Proteins preserved in Iron Age human teeth from a rock-shelter cemetery in Thailand

The teeth came from log-coffin burials at a rock-shelter site in northwest Thailand and are roughly 1,000 to 2,000 years old. Each tooth was cut lengthwise. Half was abraded and washed to remove surface contamination, then crushed and demineralised in acid, and the proteins remaining in the enamel and dentin were digested and sequenced. Over that span, ancient proteins are partly degraded and chemically altered, so the list reflects both what was in the living tooth and what survived burial.

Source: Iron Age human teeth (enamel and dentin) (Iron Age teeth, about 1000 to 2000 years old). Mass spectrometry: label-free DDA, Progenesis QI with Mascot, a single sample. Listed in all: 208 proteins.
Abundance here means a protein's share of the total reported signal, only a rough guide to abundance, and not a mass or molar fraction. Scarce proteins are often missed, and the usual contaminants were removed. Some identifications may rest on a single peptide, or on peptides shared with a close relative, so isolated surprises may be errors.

COL1A2 (Collagen alpha-2(I) chain): 500000 ppm; COL1A1 (Collagen alpha-1(I) chain): 300000 ppm; AHSG (Alpha-2-HS-glycoprotein): 31000 ppm; BGN (Biglycan): 22000 ppm; COL11A2 (Collagen alpha-2(XI) chain): 15000 ppm; MMP20 (Matrix metalloproteinase-20): 12000 ppm; CFH (Complement factor H): 10000 ppm; ALB (Albumin): 9900 ppm; OMD (Osteomodulin): 8300 ppm; F2 (Prothrombin): 6400 ppm; AMELX (Amelogenin, X isoform): 6400 ppm; SERPINF1 (Pigment epithelium-derived factor): 6400 ppm; COL12A1 (Collagen alpha-1(XII) chain): 4800 ppm; VIM (Vimentin): 3200 ppm; APP (Amyloid-beta precursor protein): 2900 ppm; AMBN (Ameloblastin): 2900 ppm; MGP (Matrix Gla protein): 2800 ppm; VTN (Vitronectin): 2300 ppm; COL11A1 (Collagen alpha-1(XI) chain): 1900 ppm; FGB (Fibrinogen beta chain): 1900 ppm; LOX (Protein-lysine 6-oxidase): 1600 ppm; SPARC (SPARC): 1600 ppm; LUM (Lumican): 1600 ppm; HSP90B1 (Endoplasmin): 1500 ppm; CLU (Clusterin): 1300 ppm.
SERPINA1 (Alpha-1-antitrypsin): 1300 ppm; HBB (Hemoglobin subunit beta): 1300 ppm; SERPINC1 (Antithrombin-III): 1300 ppm; COL3A1 (Collagen alpha-1(III) chain): 1200 ppm; COL5A1 (Collagen alpha-1(V) chain): 1200 ppm; DSPP (Dentin sialophosphoprotein): 1200 ppm; THBS1 (Thrombospondin-1): 1100 ppm; TGFB1 (Transforming growth factor beta-1 proprotein): 1100 ppm; EVPL (Envoplakin): 960 ppm; HSPG2 (Basement membrane-specific heparan sulfate proteoglycan core protein): 920 ppm; COL17A1 (Collagen alpha-1(XVII) chain): 900 ppm; COL6A1 (Collagen alpha-1(VI) chain): 890 ppm; COL6A3 (Collagen alpha-3(VI) chain): 860 ppm; SLC4A1 (Band 3 anion transport protein): 820 ppm; KNG1 (Kininogen-1): 750 ppm; A2M (Alpha-2-macroglobulin): 700 ppm; F10 (Coagulation factor X): 630 ppm; H4C1 (Histone H4): 620 ppm; CKB (Creatine kinase B-type): 610 ppm; OLFML3 (Olfactomedin-like protein 3): 610 ppm; POSTN (Periostin): 590 ppm; TGFBI (Transforming growth factor-beta-induced protein ig-h3): 570 ppm; PENK (Proenkephalin-A): 560 ppm; SOD3 (Extracellular superoxide dismutase [Cu-Zn]): 490 ppm; APOA1 (Apolipoprotein A-I): 470 ppm.
HSPA2 (Heat shock-related 70 kDa protein 2): 470 ppm; LMNA (Prelamin-A/C): 460 ppm; ENAM (Enamelin): 450 ppm; CLEC11A (C-type lectin domain family 11 member A): 430 ppm; SERPINA10 (Protein Z-dependent protease inhibitor): 410 ppm; TLN1 (Talin-1): 410 ppm; HBA1 (Hemoglobin subunit alpha): 390 ppm; DEUP1 (Deuterosome assembly protein 1): 390 ppm; SPP2 (Secreted phosphoprotein 24): 390 ppm; TPI1 (Triosephosphate isomerase): 390 ppm; CHAD (Chondroadherin): 380 ppm; PCOLCE (Procollagen C-endopeptidase enhancer 1): 360 ppm; MPO (Myeloperoxidase): 300 ppm; VGF (Neurosecretory protein VGF): 300 ppm; FLNA (Filamin-A): 280 ppm; OLFML1 (Olfactomedin-like protein 1): 280 ppm; LYZ (Lysozyme C): 280 ppm; COL6A2 (Collagen alpha-2(VI) chain): 280 ppm; FGG (Fibrinogen gamma chain): 280 ppm; ANXA1 (Annexin A1): 270 ppm; CP (Ceruloplasmin): 250 ppm; HSPA5 (78 kDa glucose-regulated protein): 250 ppm; P4HB (Protein disulfide-isomerase): 240 ppm; FGA (Fibrinogen alpha chain): 230 ppm; FN1 (Fibronectin): 230 ppm.
ATP6V1B2 (V-type proton ATPase subunit B, brain isoform): 210 ppm; ENO1 (Alpha-enolase): 210 ppm; TF (Serotransferrin): 200 ppm; GSN (Gelsolin): 200 ppm; C3 (Complement C3): 200 ppm; ACTB (Actin, cytoplasmic 1): 190 ppm; NID2 (Nidogen-2): 190 ppm; AZU1 (Azurocidin): 180 ppm; NUCB1 (Nucleobindin-1): 180 ppm; CCDC80 (Coiled-coil domain-containing protein 80): 170 ppm; LDHA (L-lactate dehydrogenase A chain): 160 ppm; MMP2 (72 kDa type IV collagenase): 160 ppm; CTSG (Cathepsin G): 150 ppm; APOA4 (Apolipoprotein A-IV): 140 ppm; ATP1A3 (Sodium/potassium-transporting ATPase subunit alpha-3): 140 ppm; C9 (Complement component C9): 140 ppm; MAP6 (Microtubule-associated protein 6): 130 ppm; TPM3 (Tropomyosin alpha-3 chain): 130 ppm; DSP (Desmoplakin): 130 ppm; GAPDH (Glyceraldehyde-3-phosphate dehydrogenase): 130 ppm; PKM (Pyruvate kinase PKM): 130 ppm; PPIB (Peptidyl-prolyl cis-trans isomerase B): 130 ppm; TNC (Tenascin): 120 ppm; IGHM (Immunoglobulin heavy constant mu): 120 ppm; H1-2 (Histone H1.2): 120 ppm.
EMILIN1 (EMILIN-1): 120 ppm; OGN (Mimecan): 110 ppm; SPP1 (Osteopontin): 100 ppm; MYH9 (Myosin-9): 100 ppm; PGAM1 (Phosphoglycerate mutase 1): 97 ppm; SPON1 (Spondin-1): 95 ppm; ANXA2 (Annexin A2): 94 ppm; SEMA3E (Semaphorin-3E): 86 ppm; TUBB (Tubulin beta chain): 82 ppm; RPL4 (Large ribosomal subunit protein uL4): 82 ppm; DES (Desmin): 81 ppm; IGFBP3 (Insulin-like growth factor-binding protein 3): 79 ppm; NCL (Nucleolin): 75 ppm; IGFALS (Insulin-like growth factor-binding protein complex acid labile subunit): 74 ppm; ATP6V1E1 (V-type proton ATPase subunit E 1): 73 ppm; PDIA6 (Protein disulfide-isomerase A6): 71 ppm; AEBP1 (Adipocyte enhancer-binding protein 1): 70 ppm; HP (Haptoglobin): 69 ppm; CKAP4 (Cytoskeleton-associated protein 4): 66 ppm; ATP6V1A (V-type proton ATPase catalytic subunit A): 65 ppm; PDIA3 (Protein disulfide-isomerase A3): 64 ppm; CFB (Complement factor B): 63 ppm; IGFBP5 (Insulin-like growth factor-binding protein 5): 62 ppm; MSN (Moesin): 62 ppm; CALR (Calreticulin): 61 ppm.
FGFR1 (Fibroblast growth factor receptor 1): 60 ppm; TTR (Transthyretin): 59 ppm; MFGE8 (Lactadherin): 54 ppm; HRG (Histidine-rich glycoprotein): 53 ppm; HSPA8 (Heat shock cognate 71 kDa protein): 51 ppm; IGHA1 (Immunoglobulin heavy constant alpha 1): 50 ppm; PPIA (Peptidyl-prolyl cis-trans isomerase A): 46 ppm; PRDX2 (Peroxiredoxin-2): 45 ppm; LTF (Lactotransferrin): 44 ppm; HNRNPU (Heterogeneous nuclear ribonucleoprotein U): 43 ppm; IGLL5 (Immunoglobulin lambda-like polypeptide 5): 43 ppm; ITIH1 (Inter-alpha-trypsin inhibitor heavy chain H1): 40 ppm; CSTB (Cystatin-B): 39 ppm; ATP5F1B (ATP synthase F(1) complex subunit beta, mitochondrial): 38 ppm; PDIA4 (Protein disulfide-isomerase A4): 37 ppm; SERPINH1 (Serpin H1): 35 ppm; CFL1 (Cofilin-1): 35 ppm; H2BC3 (Histone H2B type 1-B): 33 ppm; HBD (Hemoglobin subunit delta): 32 ppm; RPL19 (Large ribosomal subunit protein eL19): 32 ppm; ACTN4 (Alpha-actinin-4): 32 ppm; RPSA (Small ribosomal subunit protein uS2): 31 ppm; BPI (Bactericidal permeability-increasing protein): 30 ppm; IGKV3-20 (Immunoglobulin kappa variable 3-20): 28 ppm; ANXA4 (Annexin A4): 28 ppm.
CAVIN1 (Caveolae-associated protein 1): 27 ppm; KLK4 (Kallikrein-4): 26 ppm; ACTN1 (Alpha-actinin-1): 26 ppm; WDR1 (WD repeat-containing protein 1): 25 ppm; IBSP (Integrin-binding sialoprotein): 25 ppm; HSPB1 (Heat shock protein beta-1): 24 ppm; RCN3 (Reticulocalbin-3): 24 ppm; APCS (Serum amyloid P-component): 23 ppm; ITIH4 (Inter-alpha-trypsin inhibitor heavy chain H4): 22 ppm; H2BC12 (Histone H2B type 1-K): 22 ppm; RPL13 (Large ribosomal subunit protein eL13): 22 ppm; ATP5F1A (ATP synthase F(1) complex subunit alpha, mitochondrial): 20 ppm; MMP9 (Matrix metalloproteinase-9): 20 ppm; PGK1 (Phosphoglycerate kinase 1): 20 ppm; H2AC7 (Histone H2A type 1-D): 20 ppm; PFN1 (Profilin-1): 20 ppm; TUBA1B (Tubulin alpha-1B chain): 18 ppm; GDI2 (Rab GDP dissociation inhibitor beta): 17 ppm; STIP1 (Stress-induced-phosphoprotein 1): 17 ppm; HNRNPK (Heterogeneous nuclear ribonucleoprotein K): 17 ppm; AFAP1 (Actin filament-associated protein 1): 14 ppm; MYL6B (Myosin light chain 6B): 13 ppm; PRKCSH (Glucosidase 2 subunit beta): 13 ppm; ACP5 (Tartrate-resistant acid phosphatase type 5): 11 ppm; P4HA2 (Prolyl 4-hydroxylase subunit alpha-2): 11 ppm.
S100A8 (Protein S100-A8): 10 ppm; CA1 (Carbonic anhydrase 1): 9.5 ppm; APOA2 (Apolipoprotein A-II): 9.2 ppm; CA2 (Carbonic anhydrase 2): 9 ppm; DDX3Y (ATP-dependent RNA helicase DDX3Y): 8.9 ppm; SLIT3 (Slit homolog 3 protein): 8.7 ppm; RPL3 (Large ribosomal subunit protein uL3): 8.6 ppm; RPL12 (Large ribosomal subunit protein uL11): 7.8 ppm; ITGAV (Integrin alpha-V): 7.6 ppm; PPP1R12A (Protein phosphatase 1 regulatory subunit 12A): 6.8 ppm; ELANE (Neutrophil elastase): 6.2 ppm; RPN1 (Dolichyl-diphosphooligosaccharide--protein glycosyltransferase subunit 1): 6.2 ppm; VCAN (Versican core protein): 6.1 ppm; SFN (14-3-3 protein sigma): 6 ppm; MIF (Macrophage migration inhibitory factor): 5.6 ppm; S100A6 (Protein S100-A6): 5.1 ppm; RPL8 (Large ribosomal subunit protein uL2): 4.8 ppm; HNRNPCL1 (Heterogeneous nuclear ribonucleoprotein C-like 1): 4.6 ppm; H1-5 (Histone H1.5): 4.1 ppm; MDH2 (Malate dehydrogenase, mitochondrial): 4 ppm; OR56A1 (Olfactory receptor 56A1): 3.7 ppm; ARPC4 (Actin-related protein 2/3 complex subunit 4): 3.7 ppm; HNRNPD (Heterogeneous nuclear ribonucleoprotein D0): 3.3 ppm; RPS16 (Small ribosomal subunit protein uS9): 3.1 ppm; TMOD3 (Tropomodulin-3): 2.9 ppm.
TAGLN2 (Transgelin-2): 2.2 ppm; ITGAM (Integrin alpha-M): 2 ppm; ASAH1 (Acid ceramidase): 1.9 ppm; LAMB3 (Laminin subunit beta-3): 1.7 ppm; RPL23 (Large ribosomal subunit protein uL14): 1.3 ppm; PPP1R7 (Protein phosphatase 1 regulatory subunit 7): 1 ppm; RPS7 (Small ribosomal subunit protein eS7): 0.41 ppm; FKBP10 (Peptidyl-prolyl cis-trans isomerase FKBP10): 0.14 ppm.

Type I collagen dominates, as expected for the durable organic framework of dentin. Enamel matrix proteins (amelogenin, ameloblastin, MMP20) and blood-derived mineral-binding proteins such as fetuin-A and prothrombin also survive. Because the material is archaeological, some low-ranked identifications may reflect degradation or later contamination and not the living tissue. Values are each protein's share of the total signal, not absolute amounts.